Homo sapiens A0A494C0F3, EXPERA domain-containing protein

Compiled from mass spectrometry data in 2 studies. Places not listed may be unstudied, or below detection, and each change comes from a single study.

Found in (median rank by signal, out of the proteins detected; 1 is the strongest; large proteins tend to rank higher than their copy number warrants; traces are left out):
- SW1463 cells; no. 710 of 8600 (1 study)
- PSN1 cells; no. 1700 of 8900 (1 study)

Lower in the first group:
- chronic heat stress 39 °C for 1 day vs 37 °C, wild type — human HEK293T cells — 1.5x (n=3)